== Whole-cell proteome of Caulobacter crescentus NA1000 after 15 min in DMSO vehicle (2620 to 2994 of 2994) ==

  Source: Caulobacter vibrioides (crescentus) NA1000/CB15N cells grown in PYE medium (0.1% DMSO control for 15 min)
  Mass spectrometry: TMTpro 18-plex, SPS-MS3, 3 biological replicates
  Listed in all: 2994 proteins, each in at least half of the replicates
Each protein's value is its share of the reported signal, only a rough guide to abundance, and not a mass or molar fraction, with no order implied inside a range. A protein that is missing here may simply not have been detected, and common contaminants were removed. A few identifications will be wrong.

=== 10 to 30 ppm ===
Holo-[acyl-carrier-protein] synthase (acpS) [B8H624]; Ribosomal-protein-S18-alanine acetyltransferase (CCNA_00056) [A0A0H3C3N4]; DUF1131 domain-containing protein (CCNA_00058) [A0A0H3C558]; MHYT/PAS-family GGDEF/EAL protein (CCNA_00089) [A0A0H3C3R3]; Uncharacterized protein (CCNA_00098) [A0A0H3C2R0]; Type II secretion pathway protein L (CCNA_00180) [A0A0H3C657]; N-acetylglutamate synthase domain protein (CCNA_00191) [A0A0H3C2Z8]; Ribosomal-protein-alanine acetyltransferase (CCNA_00213) [A0A0H3C318]; Hot dog superfamily protein (CCNA_00216) [A0A0H3C5E6]; CAAX amino terminal protease family protein (CCNA_00229) [A0A0H3C5F9]; Uncharacterized protein (CCNA_00243) [A0A0H3C442]; HAD superfamily phophatase (CCNA_00244) [A0A0H3C4T3]; Glyoxalase superfamily protein (CCNA_00300) [A0A0H3C485]; O-antigen acetylase (CCNA_00353) [A0A0H3C538]; Pentapeptide repeat protein (CCNA_00355) [A0A0H3C6L8]; YCII-related domain protein (CCNA_00394) [A0A0H3C3I1]; Conserved hypothetical membrane protein (CCNA_00417) [A0A0H3C5U4]; Uncharacterized protein (CCNA_00425) [A0A0H3C3P6].
TonB-dependent receptor (CCNA_00486) [A0A0H3C5I6]; N-acetylglucosamine-6-phosphate deacetylase (CCNA_00568) [A0A0H3C418]; GntR-family transcriptional regulator (CCNA_00570) [A0A0H3C5S5]; LytR/AlgR-family transcriptional regulator (CCNA_00586) [A0A0H3C432]; Alpha/beta hydrolase family protein (CCNA_00587) [A0A0H3C525]; L-lysine 6-oxidase (CCNA_00591) [A0A0H3C436]; DUF4350 domain-containing protein (CCNA_00600) [A0A0H3C665]; RDD family membrane protein (CCNA_00604) [A0A0H3C5U9]; Short-chain fatty acids transporter (CCNA_00614) [A0A0H3C552]; Arginine N-succinyltransferase, beta chain (CCNA_00617) [A0A0H3C7E0]; Methyl-accepting chemotaxis protein (CCNA_00629) [A0A0H3C572]; Short chain dehydrogenase (CCNA_00681) [A0A0H3C4D1]; Peptidase family S41 protein (CCNA_00686) [A0A0H3C4D5]; Heat shock protein 15 (CCNA_00693) [A0A0H3C624]; O6-methylguanine-DNA methyltransferase (CCNA_00696) [A0A0H3C4E5]; Alpha/beta hydrolase family protein (CCNA_00710) [A0A0H3C4F4]; 3-hydroxybutyryl-CoA dehydratase (CCNA_00741) [A0A0H3C6G7]; Glycosyltransferase (CCNA_00792) [A0A0H3C4M0].
DUF2164 domain-containing protein (CCNA_00812) [A0A0H3C4N2]; Dioxygenase (CCNA_00815) [A0A0H3C6L9]; Glutathione S-transferase (CCNA_00818) [A0A0H3C5M3]; LuxR-like DNA-binding protein (CCNA_00823) [A0A0H3C4P0]; CHASE4-family GGDEF/EAL protein (CCNA_00900) [A0A0H3C6L0]; Uncharacterized protein (CCNA_00925) [A0A0H3C6N9]; GntR family transcriptional regulator (CCNA_00928) [A0A0H3C4Y8]; Flagellar hook length determination protein (CCNA_00944) [A0A0H3C606]; ER-bound oxygenase mpaB/mpaB'/Rubber oxygenase catalytic domain-containing protein (CCNA_00958) [A0A0H3C887]; Beta-xylosidase/alpha-L-arabinofuranosidase (CCNA_01040) [A0A0H3C5C2]; TonB-dependent receptor (CCNA_01051) [A0A0H3C6D0]; DUF599 domain-containing protein (CCNA_01070) [A0A0H3C5G8]; Methyltransferase (CCNA_01078) [A0A0H3C796]; Tetracycline resistance protein (CCNA_01099) [A0A0H3C5J3]; MA superfamily peptidase (CCNA_01121) [A0A0H3C5N3]; Transmembrane protein (CCNA_01158) [A0A0H3C795]; Acyl-CoA dehydrogenase (CCNA_01167) [A0A0H3C5S2]; uroporphyrinogen-III C-methyltransferase (CCNA_01175) [A0A0H3C7H2].
RNA polymerase ECF-type sigma factor (CCNA_01187) [A0A0H3C5W0]; Transporter, major facilitator superfamily SucD (CCNA_01191) [A0A0H3C8V4]; O-antigen membrane transport protein (CCNA_01224) [A0A0H3C6T7]; Immunity protein 8 of polymorphic toxin system (CCNA_01244) [A0A0H3C626]; FepC-type transporter protein (CCNA_01251) [A0A0H3C7H8]; NTF2 superfamily protein (CCNA_01266) [A0A0H3C6X8]; Bcr/CflA family efflux transporter (CCNA_01288) [A0A0H3C6Z2]; ABC2-family membrane transporter (CCNA_01334) [A0A0H3C7U3]; Phosphodiesterase I/nucleotide pyrophosphatase (CCNA_01336) [A0A0H3C690]; GMC family oxidoreductase (CCNA_01337) [A0A0H3C713]; Glyoxalase family protein (CCNA_01338) [A0A0H3C7N5]; ArsR-family transcriptional regulator (CCNA_01339) [A0A0H3C7U7]; YCII-related domain-containing protein (CCNA_01628) [A0A0H3C8F0]; Uncharacterized protein (CCNA_01632) [A0A0H3C9X1]; MAPEG family membrane protein (CCNA_01690) [A0A0H3C807]; Poly-gamma-glutamate capsule biosynthesis protein (CCNA_01697) [A0A0H3C8K9]; RiboL-PSP-HEPN domain-containing protein (CCNA_01785) [A0A0H3C941]; Competence/damage-inducible protein CinA (CCNA_01811) [A0A0H3C959].
DUF2939 domain-containing protein (CCNA_01828) [A0A0H3C8W7]; Iron-regulated membrane protein (CCNA_01860) [A0A0H3C8Z2]; Periplasmic multidrug efflux lipoprotein (CCNA_01865) [A0A0H3C8Z7]; TonB-dependent receptor (CCNA_01869) [A0A0H3C7M0]; NADH:flavin oxidoreductase, old yellow enzyme family (CCNA_01879) [A0A0H3C9B7]; Urea carboxylase-associated protein 2 (CCNA_01903) [A0A0H3C8G8]; Conserved ACT domain protein (CCNA_01928) [A0A0H3C8J6]; DUF1467 domain-containing protein (CCNA_02010) [A0A0H3CAW3]; IAA acetyltransferase (CCNA_02074) [A0A0H3C9G2]; Amino acid efflux permease (CCNA_02092) [A0A0H3C9H5]; Uncharacterized protein (CCNA_02105) [A0A0H3CB42]; Polyketide cyclase/lipid transport protein (CCNA_02117) [A0A0H3CB55]; Uracil DNA glycosylase superfamily protein (CCNA_02166) [A0A0H3C961]; Glutathione S-transferase (CCNA_02170) [A0A0H3CBC9]; PaaI-family thioesterase (CCNA_02188) [A0A0H3C978]; Gluconolactonase (CCNA_02212) [A0A0H3CBG7]; L-aminopeptidase/D-esterase dmpA (CCNA_02269) [A0A0H3C8M9]; MarR/EmrR family transcriptional regulator (CCNA_02289) [A0A0H3CBP9].
glutathione-specific gamma-glutamylcyclotransferase (CCNA_02303) [A0A0H3CAC2]; Transcription initiation protein (CCNA_02311) [A0A0H3C9H9]; Alpha/beta hydrolase family protein (CCNA_02313) [A0A0H3CAD2]; Transport permease protein (CCNA_02327) [A0A0H3C8S9]; Polysaccharide biosynthesis protein (CCNA_02361) [A0A0H3C9M2]; O-antigen ligase related enzyme (CCNA_02386) [A0A0H3C8Y2]; Alpha-methylacyl-CoA racemase (CCNA_02410) [A0A0H3C9Q0]; Dihydrolipoamide acetyltransferase component of acetoin cleaving system (CCNA_02478) [A0A0H3CC76]; Aryl-alcohol dehydrogenase (CCNA_02479) [A0A0H3C967]; Trans-feruloyl-CoA hydratase (CCNA_02484) [A0A0H3C972]; Acetate/3-ketoacid CoA transferase, subunit A (CCNA_02488) [A0A0H3CC87]; 3-carboxy-cis,cis-muconate cycloisomerase (CCNA_02493) [A0A0H3CC92]; 3-oxoadipate enol-lactonase/4-carboxymuconolactone decarboxylase (CCNA_02494) [A0A0H3C984]; MutT/nudix family phosphohydrolase (CCNA_02541) [A0A0H3CA18]; NTF2 superfamily protein (CCNA_02559) [A0A0H3CA33]; DUF3291 domain-containing protein (CCNA_02581) [A0A0H3CB09]; Thioesterase (CCNA_02592) [A0A0H3CAX7]; histidine kinase (CCNA_02606) [A0A0H3CCJ6].
CAAX amino terminal protease family (CCNA_02621) [A0A0H3CB38]; PaiB transcriptional regulator (CCNA_02649) [A0A0H3C9L4]; Pyridoxamine 5'-phosphate oxidase family protein (CCNA_02660) [A0A0H3CAB9]; ABC transporter ATP-binding protein (CCNA_02670) [A0A0H3C9N0]; Uncharacterized protein (CCNA_02672) [A0A0H3CB48]; Conserved transmembrane protein (CCNA_02680) [A0A0H3C9N7]; Uncharacterized protein (CCNA_02695) [A0A0H3C9S3]; Gamma carbonic anhydrase family protein (CCNA_02726) [A0A0H3CCX8]; PhoH-like protein (CCNA_02727) [A0A0H3C9V0]; GDP-mannose pyrophosphatase (CCNA_02735) [A0A0H3CBD9]; Major facilitator superfamily (MFS) profile domain-containing protein (CCNA_02742) [A0A0H3CD00]; TetR-family transcriptional regulator (CCNA_02745) [A0A0H3CBC7]; Uncharacterized protein (CCNA_02749) [A0A0H3CAM0]; Lipoprotein (CCNA_02758) [A0A0H3CD14]; FecR family protein (CCNA_02791) [A0A0H3CBH1]; PII-like signaling protein (CCNA_02810) [A0A0H3CD59]; TadG-family protein (CCNA_02820) [A0A0H3CD67]; RNA polymerase sigma factor (CCNA_02837) [A0A0H3CAU3].
EF hand domain protein (CCNA_02838) [A0A0H3CBK9]; Alpha/beta hydrolase family protein (CCNA_02851) [A0A0H3CD92]; PepSY peptidase propeptide domain protein (CCNA_02855) [A0A0H3CBP7]; Conserved membrane protein (CCNA_02866) [A0A0H3CBQ5]; Beta-xylosidase/alpha-L-arabinofuranosidase (CCNA_02893) [A0A0H3CA86]; Tryptophan halogenase (CCNA_02897) [A0A0H3CDD3]; von Willebrand factor type A domain protein (CCNA_02918) [A0A0H3CDF5]; Conserved hypothetical membrane protein (CCNA_02920) [A0A0H3CB05]; Conserved hypothetical membrane protein (CCNA_02921) [A0A0H3CBS8]; TonB-dependent receptor (CCNA_02923) [A0A0H3CDG0]; Short chain dehydrogenase (CCNA_02927) [A0A0H3CBV4]; Sorbitol dehydrogenase (CCNA_02929) [A0A0H3CDG6]; FlgE-related flagellar hook protein (CCNA_02931) [A0A0H3CB15]; DUF998 domain-containing protein (CCNA_02934) [A0A0H3CBV9]; histidine kinase (CCNA_02945) [A0A0H3CBU6]; Zn-dependent hydrolase, glyoxalase II family (CCNA_02959) [A0A0H3CAE6]; Thiol-disulfide oxidoreductase (CCNA_02970) [A0A0H3CAF4]; Glutathione S-transferase (CCNA_02995) [A0A0H3CDM5].
Nucleoside/nucleotide kinase (CCNA_03004) [A0A0H3CC04]; Uncharacterized protein (CCNA_03005) [A0A0H3CC33]; Flp pilus assembly protein TadD (CCNA_03033) [A0A0H3CAK5]; PadR-family transcriptional regulator (CCNA_03064) [A0A0H3CBB0]; histidine kinase (CCNA_03066) [A0A0H3CC97]; Uncharacterized protein (CCNA_03099) [A0A0H3CAR9]; PepSY-associated transmembrane protein (CCNA_03155) [A0A0H3CCE6]; DUF86 domain-containing protein (CCNA_03175) [A0A0H3CBM2]; Nucleotidyltransferase (CCNA_03176) [A0A0H3CCG7]; MerR-family transcriptional regulator (CCNA_03178) [A0A0H3CE56]; Glutathione-dependent formaldehyde-activating enzyme (CCNA_03189) [A0A0H3CAZ5]; Alpha/beta hydrolase family protein (CCNA_03197) [A0A0H3CCI3]; MarR-family transcriptional regulator (CCNA_03210) [A0A0H3CE90]; FAD dependent oxidoreductase (CCNA_03229) [A0A0H3CCN0]; CopY/TcrY-family transcriptional regulator (CCNA_03252) [A0A0H3CCU4]; DUF962 domain-containing protein (CCNA_03266) [A0A0H3CEF9]; Lipoprotein (CCNA_03313) [A0A0H3CC11]; Uncharacterized protein (CCNA_03325) [A0A0H3CBB1].
histidine kinase (CCNA_03333) [A0A0H3CD01]; DoxX family protein (CCNA_03366) [A0A0H3CC51]; Uncharacterized protein (CCNA_03374) [A0A0H3CER3]; Alpha/beta hydrolase family protein (CCNA_03409) [A0A0H3CD12]; MarR family repressor protein (CCNA_03426) [A0A0H3CD89]; Cytoplasmic protein (CCNA_03433) [A0A0H3CD31]; UDP-2,3-diacylglucosamine hydrolase (CCNA_03454) [A0A0H3CDB5]; ORF6N domain protein (CCNA_03466) [A0A0H3CDC7]; MarR-family transcriptional regulator (CCNA_03479) [A0A0H3CD65]; YdhG-like domain-containing protein (CCNA_03530) [A0A0H3CCH3]; Acyl-CoA dehydrogenase (CCNA_03567) [A0A0H3CCJ4]; D-aminoacylase (CCNA_03573) [A0A0H3CDF8]; Outer membrane lipoprotein Blc (CCNA_03592) [A0A0H3CCL7]; S-adenosylmethionine-dependent methyltransferase (CCNA_03595) [A0A0H3CFD5]; Glutathione-regulated potassium-efflux system protein kefC (CCNA_03611) [A0A0H3CDT7]; AraC-family transcriptional regulator (CCNA_03621) [A0A0H3CDU6]; Sodium bicarbonate cotransporter (CCNA_03624) [A0A0H3CCP4]; Metallophosphatase related protein (CCNA_03671) [A0A0H3CDQ2].
ExoD-family ABC transport membrane permease (CCNA_03712) [A0A0H3CFQ8]; YGGT family membrane protein (CCNA_03736) [A0A0H3CCC2]; UPF0235 protein CCNA_03737 (CCNA_03737) [B8H6E1]; citrate synthase (unknown stereospecificity) (CCNA_03758) [A0A0H3CD20]; mRNA 3'-end processing factor (CCNA_03759) [A0A0H3CDY8]; Phosphohydrolase, MutT/nudix family protein (CCNA_03765) [A0A0H3CE93]; RNA 2',3'-cyclic phosphodiesterase (CCNA_03776) [A0A0H3CE05]; DUF2794 domain-containing protein (CCNA_03779) [A0A0H3CCI8]; DUF2218 domain-containing protein (CCNA_03804) [A0A0H3CEE8]; Pyocin large subunit family protein (CCNA_03826) [A0A0H3CE66]; ADA regulatory protein/O6-methylguanine-DNA methyltransferase (CCNA_03845) [A0A0H3CEI2]; MuttS related protein (CCNA_03855) [A0A0H3CCN6]; Protein-glutamine gamma-glutamyltransferase-like C-terminal domain-containing protein (CCNA_03887) [A0A0H3IA71]; DUF6249 domain-containing protein (CCNA_03893) [A0A0H3ICS3]; UrcA family protein (CCNA_03906) [A0A0H3IFN4]; Uncharacterized protein (CCNA_03974) [A0A0H3J4A0]; Type I secretion protein CdzA, transmembrane ATPase/peptidase (cdzA) [A0A0H3C646]; Chemotaxis protein cheY (cheY) [A0A0H3C473].
Magnesium chelatase subunit ChlI-like ATPase (chlI) [A0A0H3C2V3]; CpaC-related secretion pathway protein CpaI (cpaI) [A0A0H3CB91]; Cobalt-zinc-cadmium resistance protein czcD (czcD) [A0A0H3C394]; 3-hydroxyacyl-[acyl-carrier-protein] dehydratase FabZ (fabZ) [B8GWR2]; Flagellar L-ring protein (flgH) [A0A0H3C9Y8]; Flagellar hook-basal body complex protein FliE (fliE) [A0A0H3C8E1]; Flagellar FliJ protein (fliJ) [B8H364]; Flagellar biosynthetic protein FliP (fliP) [A0A0H3C588]; Flagellin (fljN) [A0A0H3C4Q0]; SpsG-related polysaccharide biosynthesis protein (flmD) [A0A0H3CDI2]; AraC-family transcription regulator FtrA (ftrA) [A0A0H3CCD4]; Holdfast attachment protein (hfaE) [A0A0H3C9U6]; Inositol transport ATP-binding protein IatA (iatA) [A0A0H3C4W6]; Inositol ABC transport system, permease protein IatP (iatP) [A0A0H3C5V7]; M23 family peptidoglycan-specific endopeptidase LdpD (ldpD) [A0A0H3CBH6]; L,D-transpeptidase LdtX (ldtX) [A0A0H3CG77]; ABC-type transport system involved in lipoprotein release, permease component LolE (lolE) [A0A0H3C6Z9]; Molybdopterin synthase catalytic subunit (moaE) [A0A0H3C497].
histidine kinase (narX) [A0A0H3CCY4]; NADH-quinone oxidoreductase subunit K (nuoK) [B8GWU1]; Aspartate 1-decarboxylase (panD) [B8GYS2]; Toxin (parE1) [A0A0H3C6T0]; Type II secretion system protein E (pulE) [A0A0H3C4M2]; DNA repair protein RecO (recO) [B8GVD0]; Ribosomal RNA large subunit methyltransferase H (rlmH) [A0A0H3CDD6]; Ribonuclease P protein component (rnpA) [B8H1E9]; Transcriptional regulator of stalk biogenesis staR (staR) [A0A0H3C9J9]; Taurine transport system permease protein tauC (tauC) [A0A0H3CAJ5]; Tyrosine recombinase XerC (xerC) [A0A0H3C5N6]; Beta-xylosidase II (xynB2) [A0A0H3C931]; DNA gyrase inhibitor YacG (yacG) [B8GYW7].

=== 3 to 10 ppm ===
Molybdopterin-guanine dinucleotide biosynthesis protein A (CCNA_00019) [A0A0H3C2J2]; Amino acid efflux permease (CCNA_00125) [A0A0H3C614]; Transposase (CCNA_00275) [A0A0H3C5J7]; Two-component response regulator (CCNA_00297) [A0A0H3C5L0]; Transporter, major facilitator superfamily (CCNA_00339) [A0A0H3C6K2]; RNA polymerase sigma factor (CCNA_00393) [A0A0H3C6Q7]; Aspartate protease (CCNA_00508) [A0A0H3C3W8]; DNA-binding protein (CCNA_00541) [A0A0H3C725]; Endonuclease (CCNA_00579) [A0A0H3C426]; Ferritin superfamily protein (CCNA_00592) [A0A0H3C532]; Tip attachment protein J domain-containing protein (CCNA_00594) [A0A0H3C660]; von Willebrand factor type A domain protein (CCNA_00602) [A0A0H3C444]; Pentapeptide repeat protein (CCNA_00624) [A0A0H3C568]; histidine kinase (CCNA_00689) [A0A0H3C6D3]; Methylated-DNA--protein-cysteine methyltransferase (CCNA_00725) [A0A0H3C4G3]; SapC family protein (CCNA_01052) [A0A0H3C718]; ACT domain protein (CCNA_01092) [A0A0H3C6G6]; histidine kinase (CCNA_01115) [A0A0H3C8P1]; Hydroxyacyl-ACP dehydratase HTD2 (CCNA_01166) [A0A0H3C8T0]; AIM24 family protein (CCNA_01172) [A0A0H3C5S8]; UrcA family protein (CCNA_01185) [A0A0H3C7I4]; TonB-dependent receptor (CCNA_01200) [A0A0H3C7J8]; General stress protein GsiB (CCNA_01236) [A0A0H3C7G4]; NADP-dependent aldose oxidoreductase (CCNA_01283) [A0A0H3C6Y8]; OmdA-family protein (CCNA_01299) [A0A0H3C7M3]; DUF1287 domain-containing protein (CCNA_01443) [A0A0H3C837]; Sterol desaturase family protein (CCNA_01511) [A0A0H3C7J1]; Transporter, major facilitator superfamily (CCNA_01548) [A0A0H3C8D4]; ABC transporter, ATP-binding protein (CCNA_01586) [A0A0H3C8C0].
DNA polymerase III epsilon-like protein (CCNA_01591) [A0A0H3C7T5]; CBM-cenC domain-containing protein (CCNA_01604) [A0A0H3C9V4]; LytT-family transcriptional regulator (CCNA_01682) [A0A0H3C8N8]; LysR-family transcriptional regulator (CCNA_01693) [A0A0H3C8P9]; Nucleoside permease (CCNA_01700) [A0A0H3C775]; MotA/TolQ/ExbB proton channel family protein (CCNA_01716) [A0A0H3C828]; Penicillin-binding protein (CCNA_01778) [A0A0H3C880]; Uncharacterized protein (CCNA_01779) [A0A0H3C8T3]; Isocitrate lyase (CCNA_01841) [A0A0H3C983]; McrA-family restriction endonuclease (CCNA_01944) [A0A0H3C953]; DUF1800 domain-containing protein (CCNA_02057) [A0A0H3C8V3]; GGDEF domain-containing protein (CCNA_02061) [A0A0H3CB07]; GCN5-related N-acetyltransferase (CCNA_02154) [A0A0H3C8C5]; Peptidase, C13 family (CCNA_02189) [A0A0H3C9S0]; SGNH hydrolase family protein (CCNA_02235) [A0A0H3C9W5]; GNAT family N-acetyltransferase (CCNA_02239) [A0A0H3C9C0]; Serine hydrolase family protein (CCNA_02267) [A0A0H3CA90]; Laminin G domain protein (CCNA_02268) [A0A0H3CBM6]; Endonuclease III (CCNA_02355) [A0A0H3C8V2]; DeoR-family transcriptional regulator (CCNA_02397) [A0A0H3CAJ7]; AraC-family transcriptional regulator (CCNA_02486) [A0A0H3CAM3]; 4-hydroxybenzoate 3-monooxygenase (CCNA_02487) [A0A0H3CAS6]; Acetate/3-ketoacid CoA transferase, subunit B (CCNA_02489) [A0A0H3C979]; DUF1640 domain-containing protein (CCNA_02554) [A0A0H3CA28]; TetR-family transcriptional regulator (CCNA_02578) [A0A0H3C9G1]; LysR-family transcriptional regulator (CCNA_02602) [A0A0H3C9I0]; Rieske (2Fe-2S) domain protein (CCNA_02613) [A0A0H3CA82]; Glutathione S-transferase (CCNA_02730) [A0A0H3CBD5]; Uncharacterized protein (CCNA_02781) [A0A0H3CBG1].
RNA polymerase ECF-type sigma factor (CCNA_02790) [A0A0H3CAQ5]; Transposase (CCNA_02826) [A0A0H3CA32]; Methyl-accepting chemotaxis protein (CCNA_02901) [A0A0H3CBT3]; Conserved hypothetical membrane protein (CCNA_02984) [A0A0H3CDL6]; Bleomycin resistance protein (CCNA_02988) [A0A0H3CC16]; Putative DNA-binding domain-containing protein (CCNA_02999) [A0A0H3CBZ9]; Carbon-nitrogen hydrolase (CCNA_03058) [A0A0H3CAM9]; histidine kinase (CCNA_03083) [A0A0H3CAQ3]; Conserved hypothetical membrane protein (CCNA_03084) [A0A0H3CBD1]; Uncharacterized protein (CCNA_03147) [A0A0H3CE24]; Epoxide hydrolase (CCNA_03188) [A0A0H3CE67]; Acetyl-coenzyme A synthetase (CCNA_03209) [A0A0H3CCN3]; DUF2188 domain-containing protein (CCNA_03224) [A0A0H3CCM5]; Spermidine/putrescine transport system permease protein potC (CCNA_03236) [A0A0H3CED6]; EAL-domain diguanylate phosphodiesterase (CCNA_03250) [A0A0H3CCP6]; Pectate lyase (CCNA_03254) [A0A0H3CB70]; WecE-family pyridoxal phosphate-dependent enzyme (CCNA_03291) [A0A0H3CCR7]; DUF2975 domain-containing protein (CCNA_03390) [A0A0H3CD54]; Two-component receiver domain protein (CCNA_03395) [A0A0H3CD58]; Uncharacterized protein (CCNA_03497) [A0A0H3CF35]; MmcQ/YjbR family DNA-binding protein (CCNA_03539) [A0A0H3CBU8]; Repair PSII family protein (CCNA_03569) [A0A0H3CDQ0]; Probable membrane transporter protein (CCNA_03600) [A0A0H3CFE0]; AsnC-family transcriptional regulator (CCNA_03688) [A0A0H3CFN2]; AcoR-family transcriptional regulator (CCNA_03694) [A0A0H3CC89]; SMODS and SLOG-associating 2TM effector domain-containing protein (CCNA_03724) [A0A0H3CFR8]; Citrate synthase (CCNA_03757) [A0A0H3CCE2]; Ligand-binding SRPBCC domain protein (CCNA_03880) [A0A0H3IA75]; Uncharacterized protein (CCNA_03890) [A0A0H3IC32].
Uncharacterized protein (CCNA_03941) [A0A0H3IZC6]; Immunity protein CdzI (cdzI) [A0A0H3IZB7]; Protein-glutamate methylesterase/protein-glutamine glutaminase (cheBII) [A0A0H3C477]; C4-dicarboxylate transport protein (dctA) [B8H0N0]; Chitooligosaccharide deacetylase (hfsH) [A0A0H3C9Z1]; HTH transcriptional regulator (hipB) [A0A0H3C2L6]; Oligopeptide-binding protein oppA (oppA) [A0A0H3C650]; Antitoxin protein parD3 (parD3) [A0A0H3CBN7]; Toxin (parE4) [A0A0H3CBC5]; Ureidoacrylate amidohydrolase RutB (rutB) [B8H1Q1]; Putative carbamate hydrolase RutD (rutD) [B8H1Q3]; Succinate dehydrogenase cytochrome b556 subunit (sdhC) [A0A0H3CDW7]; Soluble lytic murein transglycosylase SdpB (sdpB) [A0A0H3C791]; DNA replication inhibitor toxin SocB (socB) [A0A0H3CC30].

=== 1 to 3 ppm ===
Dioxygenase (CCNA_00336) [A0A0H3C4B4]; Type 1 capsular polysaccharide biosynthesis protein J (CCNA_00433) [A0A0H3C5W2]; HipB transcriptional regulator (CCNA_00481) [A0A0H3C5I2]; Uncharacterized protein (CCNA_00585) [A0A0H3C788]; Uncharacterized protein (CCNA_01049) [A0A0H3C8I3]; Chromate transport protein (CCNA_01153) [A0A0H3C790]; ABC transporter ATP-binding protein (CCNA_01985) [A0A0H3CAU5]; Multidrug-efflux transporter (CCNA_02099) [A0A0H3C9S4]; TonB-dependent receptor (CCNA_02232) [A0A0H3CBJ0]; Endoribonuclease L-PSP (CCNA_02241) [A0A0H3CA66]; Nucleobase-cation-symport-1 (NCS1) transporter (CCNA_02432) [A0A0H3C9R7]; Uncharacterized protein (CCNA_02517) [A0A0H3CAV6].
Methyl-accepting chemotaxis protein (CCNA_02773) [A0A0H3CD29]; C factor cell-cell signaling protein (CCNA_03074) [A0A0H3CBC0]; histidine kinase (CCNA_03154) [A0A0H3CBJ9]; Molybdopterin-guanine dinucleotide biosynthesis protein A (CCNA_03160) [A0A0H3CCF1]; DUF465 domain-containing protein (CCNA_03400) [A0A0H3CD62]; Uncharacterized protein (CCNA_03420) [A0A0H3CD22]; Nitropropane dioxygenase/trans-enoyl-CoA reductase family (CCNA_03489) [A0A0H3CD75]; Thiol-disulfide oxidoreductase (CCNA_03698) [A0A0H3CFP6]; DUF2007 domain-containing protein (CCNA_03728) [A0A0H3CE49]; Very short patch repair endonuclease (CCNA_03739) [A0A0H3CDW4]; MarR-family transcriptional regulator (CCNA_03791) [A0A0H3CD78]; Type I secretion protein CdzB, adaptor (cdzB) [A0A0H3C5E3].
TadE-related pilus assembly protein CpaK (cpaK) [A0A0H3CC75]; Flagellar basal-body rod protein FlgF (flgF) [A0A0H3C8B6]; Nitrate response regulator NasT (nasT) [A0A0H3C492]; Nitrate binding protein nrtA (nrtA) [A0A0H3C5Y1]; Toxin protein relE3 (relE3) [A0A0H3CDK7].

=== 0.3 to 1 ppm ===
Uncharacterized protein (CCNA_00093) [A0A0H3C2Q5]; RarD family membrane permease (CCNA_00254) [A0A0H3C451]; Amino acid efflux permease (CCNA_00488) [A0A0H3C6Z1]; Low temperature requirement protein A (CCNA_01286) [A0A0H3C920]; Uncharacterized protein (CCNA_01290) [A0A0H3C7S3]; Radical SAM superfamily protein (CCNA_01391) [A0A0H3C991]; Heat shock protein HspQ (CCNA_01685) [A0A0H3C803]; Uncharacterized protein (CCNA_02025) [A0A0H3C9M9]; Type IV secretory pathway, VirB6 channel protein (CCNA_02502) [A0A0H3CAU1]; M10 peptidase-related protein (CCNA_02693) [A0A0H3CBA4]; Uncharacterized protein (CCNA_03051) [A0A0H3CC81]; Uncharacterized protein (CCNA_03118) [A0A0H3CAT4]; TonB-dependent receptor (CCNA_03263) [A0A0H3CCQ2].

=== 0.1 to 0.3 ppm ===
TetR-family transcriptional regulator (CCNA_00967) [A0A0H3C628]; Very short patch repair (Vsr) endonuclease (CCNA_02876) [A0A0H3CDB8]; Ligand-binding SRPBCC domain protein (CCNA_03697) [A0A0H3CE21].